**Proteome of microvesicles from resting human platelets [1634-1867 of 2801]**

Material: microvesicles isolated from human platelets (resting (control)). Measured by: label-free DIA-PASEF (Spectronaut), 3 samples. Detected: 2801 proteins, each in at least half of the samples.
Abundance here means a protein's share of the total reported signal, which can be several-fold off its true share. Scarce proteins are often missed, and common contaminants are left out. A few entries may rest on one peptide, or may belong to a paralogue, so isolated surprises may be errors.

gene	description	abundance (ppm)
TRAPPC2/TRAPPC2B	Trafficking protein particle complex subunit 2	41
C1S	Complement C1s subcomponent	41
TFPI	Tissue factor pathway inhibitor	41
PPP6R1	Serine/threonine-protein phosphatase 6 regulatory subunit 1	41
LNPK	Endoplasmic reticulum junction formation protein lunapark	41
ACSL3	Fatty acid CoA ligase Acsl3	40
RALA	Ras-related protein Ral-A	40
ACSL1	Long-chain-fatty-acid--CoA ligase 1	40
EML4	Echinoderm microtubule-associated protein-like 4	40
FUCA1	Tissue alpha-L-fucosidase	40
LAMTOR5	Ragulator complex protein LAMTOR5	40
DDX1	ATP-dependent RNA helicase DDX1	40
IGLV8-61	Immunoglobulin lambda variable 8-61	40
HSD17B10	3-hydroxyacyl-CoA dehydrogenase type-2	40
CDIPT	CDP-diacylglycerol--inositol 3-phosphatidyltransferase	40
OSTC	Oligosaccharyltransferase complex subunit OSTC	40
MEAK7	MTOR-associated protein MEAK7	40
HDGF	Hepatoma-derived growth factor	40
PLCB4	1-phosphatidylinositol 4,5-bisphosphate phosphodiesterase beta-4	40
TTC1	Tetratricopeptide repeat protein 1	40
TUBG1	Tubulin gamma-1 chain	40
SMYD3	Histone-lysine N-methyltransferase SMYD3	40
DENR	Density-regulated protein	40
HABP2	Factor VII-activating protease	40
VPS16	Vacuolar protein sorting-associated protein 16 homolog	40
EIPR1	EARP and GARP complex-interacting protein 1	40
VPS18	Vacuolar protein sorting-associated protein 18 homolog	40
IFT27	Intraflagellar transport protein 27 homolog	40
SCCPDH	Saccharopine dehydrogenase-like oxidoreductase	40
HIKESHI	Protein Hikeshi	40
PIK3CG	Phosphatidylinositol 4,5-bisphosphate 3-kinase catalytic subunit gamma isoform	39
RIPK1	Receptor-interacting serine/threonine-protein kinase 1	39
TRIP10	Cdc42-interacting protein 4	39
TRIM25	E3 ubiquitin/ISG15 ligase TRIM25	39
SRM	Spermidine synthase	39
M6PR	Cation-dependent mannose-6-phosphate receptor	39
PITPNM2	Membrane-associated phosphatidylinositol transfer protein 2	39
RABGAP1	Rab GTPase-activating protein 1	39
ZC3HAV1	Zinc finger CCCH-type antiviral protein 1	39
JAGN1	Protein jagunal homolog 1	39
PLXNA4	Plexin-A4	39
CLPP	ATP-dependent Clp protease proteolytic subunit, mitochondrial	39
RALBP1	RalA-binding protein 1	39
B3GNT2	N-acetyllactosaminide beta-1,3-N-acetylglucosaminyltransferase 2	39
ALDH4A1	Delta-1-pyrroline-5-carboxylate dehydrogenase, mitochondrial	39
DDRGK1	DDRGK domain-containing protein 1	39
F9	Coagulation factor IX	39
PREP	Prolyl endopeptidase	39
LETM1	Mitochondrial proton/calcium exchanger protein	39
CYRIA	CYFIP-related Rac1 interactor A	39
HYCC1	Hyccin	39
KRT7	Keratin, type II cytoskeletal 7	39
CPT2	Carnitine O-palmitoyltransferase 2, mitochondrial	38
TBC1D10B	TBC1 domain family member 10B	38
BAG5	BAG family molecular chaperone regulator 5	38
RAB3C	Ras-related protein Rab-3C	38
MGST3	Glutathione S-transferase 3, mitochondrial	38
ECPAS	Proteasome adapter and scaffold protein ECM29	38
KGD4	Alpha-ketoglutarate dehydrogenase component 4	38
ABCB6	ATP-binding cassette sub-family B member 6	38
NRAS	GTPase NRas	38
ATP6V0A1	V-type proton ATPase 116 kDa subunit a 1	38
PDK3	[Pyruvate dehydrogenase (acetyl-transferring)] kinase isozyme 3, mitochondrial	38
ERLIN1	Erlin-1	38
UBA5	Ubiquitin-like modifier-activating enzyme 5	38
TAB1	TGF-beta-activated kinase 1 and MAP3K7-binding protein 1	38
TMT1A	Thiol S-methyltransferase TMT1A	38
COX5B	Cytochrome c oxidase subunit 5B, mitochondrial	38
IRAK4	Interleukin-1 receptor-associated kinase 4	38
EXOC3L2	Exocyst complex component 3-like protein 2	37
PAPSS1	Bifunctional 3'-phosphoadenosine 5'-phosphosulfate synthase 1	37
IGLV3-19	Immunoglobulin lambda variable 3-19	37
SEC61G	Protein transport protein Sec61 subunit gamma	37
COPS7B	COP9 signalosome complex subunit 7b	37
FIBP	Acidic fibroblast growth factor intracellular-binding protein	37
TBC1D15	TBC1 domain family member 15	37
RELA	Transcription factor p65	37
OSGEP	tRNA N6-adenosine threonylcarbamoyltransferase	37
GFUS	GDP-L-fucose synthase	37
RHOF	Rho-related GTP-binding protein RhoF	37
PPP1R12C	Protein phosphatase 1 regulatory subunit 12C	37
RETREG3	Reticulophagy regulator 3	37
PSMD13	26S proteasome non-ATPase regulatory subunit 13	37
CPOX	Oxygen-dependent coproporphyrinogen-III oxidase, mitochondrial	37
APPL1	DCC-interacting protein 13-alpha	37
C7orf25	UPF0415 protein C7orf25	37
CRACD	Capping protein-inhibiting regulator of actin dynamics	37
GOLGA7	Golgin subfamily A member 7	37
ABHD10	Palmitoyl-protein thioesterase ABHD10, mitochondrial	37
EXOC2	Exocyst complex component 2	37
FAM177A1	Protein FAM177A1	37
NDUFB6	NADH dehydrogenase [ubiquinone] 1 beta subcomplex subunit 6	37
EIF6	Eukaryotic translation initiation factor 6	37
P2RX1	P2X purinoceptor 1	37
IKBKB	Inhibitor of nuclear factor kappa-B kinase subunit beta	36
LUM	Lumican	36
TXNRD1	Thioredoxin reductase 1, cytoplasmic	36
VIPAS39	Spermatogenesis-defective protein 39 homolog	36
ME1	NADP-dependent malic enzyme	36
PCK2	Phosphoenolpyruvate carboxykinase [GTP], mitochondrial	36
ACYP1	Acylphosphatase-1	36
TBC1D23	TBC1 domain family member 23	36
GRK6	G protein-coupled receptor kinase 6	36
NADSYN1	Glutamine-dependent NAD(+) synthetase	36
GMDS	GDP-mannose 4,6 dehydratase	36
UBL4A	Ubiquitin-like protein 4A	36
PNKD	Probable thioesterase PNKD	36
ATG7	Ubiquitin-like modifier-activating enzyme ATG7	36
ARHGEF2	Rho guanine nucleotide exchange factor 2	36
NENF	Neudesin	36
TMPPE	Transmembrane protein with metallophosphoesterase domain	36
FRMD4B	FERM domain-containing protein 4B	36
PSMB7	Proteasome subunit beta type-7	36
RMDN3	Regulator of microtubule dynamics protein 3	36
LSS	Lanosterol synthase	36
KCNAB2	Voltage-gated potassium channel subunit beta-2	36
PCCB	Propionyl-CoA carboxylase beta chain, mitochondrial	36
EIF2S2	Eukaryotic translation initiation factor 2 subunit 2	36
PFDN1	Prefoldin subunit 1	36
TBXA2R	Thromboxane A2 receptor	36
ACVR1	Activin receptor type-1	36
TFRC	Transferrin receptor protein 1	35
NAA50	N-alpha-acetyltransferase 50	35
UMPS	Uridine 5'-monophosphate synthase	35
PRXL2B	Prostamide/prostaglandin F synthase	35
PDP1	[Pyruvate dehydrogenase [acetyl-transferring]]-phosphatase 1, mitochondrial	35
LANCL1	Glutathione S-transferase LANCL1	35
AIDA	Axin interactor, dorsalization-associated protein	35
PSMD9	26S proteasome non-ATPase regulatory subunit 9	35
AFG3L2	Mitochondrial inner membrane m-AAA protease component AFG3L2	35
DNAJC13	DnaJ homolog subfamily C member 13	35
INPPL1	Phosphatidylinositol 3,4,5-trisphosphate 5-phosphatase 2	35
EPN1	Epsin-1	35
DHRS7	Dehydrogenase/reductase SDR family member 7	35
OAS3	2'-5'-oligoadenylate synthase 3	35
SDHA	Succinate dehydrogenase [ubiquinone] flavoprotein subunit, mitochondrial	35
GSTM2	Glutathione S-transferase Mu 2	35
HERC4	Probable E3 ubiquitin-protein ligase HERC4	35
STX16	Syntaxin-16	35
SLC25A13	Electrogenic aspartate/glutamate antiporter SLC25A13, mitochondrial	35
EHD4	EH domain-containing protein 4	35
GLRX5	Glutaredoxin-related protein 5, mitochondrial	35
RO60	RNA-binding protein RO60	35
SKP2	S-phase kinase-associated protein 2	35
FAM120A	Constitutive coactivator of PPAR-gamma-like protein 1	35
DGKA	Diacylglycerol kinase alpha	34
COX6C	Cytochrome c oxidase subunit 6C	34
GATD1	Glutamine amidotransferase-like class 1 domain-containing protein 1	34
ARMCX3	Armadillo repeat-containing X-linked protein 3	34
RANBP1	Ran-specific GTPase-activating protein	34
KARS1	Lysine--tRNA ligase	34
JAK2	Tyrosine-protein kinase JAK2	34
GNG5B/GNG5	Guanine nucleotide-binding protein G(I)/G(S)/G(O) subunit gamma-5B	34
RTCB	RNA-splicing ligase RtcB homolog	34
EEA1	Early endosome antigen 1	34
DCTD	Deoxycytidylate deaminase	34
A2ML1	Alpha-2-macroglobulin-like protein 1	34
SLC3A2	Amino acid transporter heavy chain SLC3A2	34
VPS25	Vacuolar protein-sorting-associated protein 25	34
TMEM41B	Transmembrane protein 41B	34
EHHADH	Peroxisomal bifunctional enzyme	34
COPS3	COP9 signalosome complex subunit 3	33
PMM2	Phosphomannomutase 2	33
HUWE1	E3 ubiquitin-protein ligase HUWE1	33
RNASE7	Ribonuclease 7	33
DHRS7B	Dehydrogenase/reductase SDR family member 7B	33
GRK5	G protein-coupled receptor kinase 5	33
ATP2C1	Calcium-transporting ATPase type 2C member 1	33
SLC39A7	Zinc transporter SLC39A7	33
MICU1	Calcium uptake protein 1, mitochondrial	33
PPP2R5A	Serine/threonine-protein phosphatase 2A 56 kDa regulatory subunit alpha isoform	33
MTAP	S-methyl-5'-thioadenosine phosphorylase	33
CDC37	Hsp90 co-chaperone Cdc37	33
LSM4	U6 snRNA-associated Sm-like protein LSm4	33
POF1B	Protein POF1B	33
GALK1	Galactokinase	33
MFN2	Mitofusin-2	33
ABCC1	Multidrug resistance-associated protein 1	33
ADRM1	Proteasomal ubiquitin receptor ADRM1	33
TRAM1	Translocating chain-associated membrane protein 1	33
SFXN2	Sideroflexin-2	33
CIAO1	Probable cytosolic iron-sulfur protein assembly protein CIAO1	33
CD99L2	CD99 antigen-like protein 2	33
NDUFA6	NADH dehydrogenase [ubiquinone] 1 alpha subcomplex subunit 6	33
DNAJB6	DnaJ homolog subfamily B member 6	33
ACAP2	Arf-GAP with coiled-coil, ANK repeat and PH domain-containing protein 2	33
USP7	Ubiquitin carboxyl-terminal hydrolase 7	33
SNAPIN	SNARE-associated protein Snapin	33
MAN2A2	Alpha-mannosidase 2x	33
FAHD2A	Oxaloacetate tautomerase FAHD2A, mitochondrial	33
MOB3A	MOB kinase activator 3A	33
TANGO2	Transport and Golgi organization protein 2 homolog	33
PPIL1	Peptidyl-prolyl cis-trans isomerase-like 1	33
ENPP4	Bis(5'-adenosyl)-triphosphatase ENPP4	32
NID2	Nidogen-2	32
EIF3D	Eukaryotic translation initiation factor 3 subunit D	32
ADPRH	ADP-ribosylhydrolase ARH1	32
SYNCRIP	Heterogeneous nuclear ribonucleoprotein Q	32
CPB2	Carboxypeptidase B2	32
AVL9	Late secretory pathway protein AVL9 homolog	32
RAB38	Ras-related protein Rab-38	32
PLEKHF2	Pleckstrin homology domain-containing family F member 2	32
ARHGAP26	Rho GTPase-activating protein 26	32
NDUFS5	NADH dehydrogenase [ubiquinone] iron-sulfur protein 5	32
PIP5K1C	Phosphatidylinositol 4-phosphate 5-kinase type-1 gamma	32
SBDS	Ribosome maturation protein SBDS	32
COASY	Bifunctional coenzyme A synthase	32
IFI35	Interferon-induced 35 kDa protein	32
MT-CO3	Cytochrome c oxidase subunit 3	32
NCCRP1	F-box only protein 50	32
BRK1	Protein BRICK1	32
CDH13	Cadherin-13	32
IVD	Isovaleryl-CoA dehydrogenase, mitochondrial	32
METAP1	Methionine aminopeptidase 1	32
CALCOCO1	Calcium-binding and coiled-coil domain-containing protein 1	32
TNPO3	Transportin-3	32
MAN2B1	Lysosomal alpha-mannosidase	32
PSMB10	Proteasome subunit beta type-10	32
EFR3A	Protein EFR3 homolog A	32
PIN1	Peptidyl-prolyl cis-trans isomerase NIMA-interacting 1	32
ZC3HAV1L	Zinc finger CCCH-type antiviral protein 1-like	31
PTGR3	Prostaglandin reductase 3	31
SLIRP	SRA stem-loop-interacting RNA-binding protein, mitochondrial	31
NIF3L1	NIF3-like protein 1	31
WASH3P	Putative WAS protein family homolog 3	31
CCM2	Cerebral cavernous malformations 2 protein	31
ITPR2	Inositol 1,4,5-trisphosphate-gated calcium channel ITPR2	31
SUCLG1	Succinate--CoA ligase [ADP/GDP-forming] subunit alpha, mitochondrial	31
NAMPT	Nicotinamide phosphoribosyltransferase	31
CCDC91	Coiled-coil domain-containing protein 91	31
TNFAIP8L2	Tumor necrosis factor alpha-induced protein 8-like protein 2	31
EIF2A	Eukaryotic translation initiation factor 2A	31
MINK1	Misshapen-like kinase 1	31
SUSD1	Sushi domain-containing protein 1	31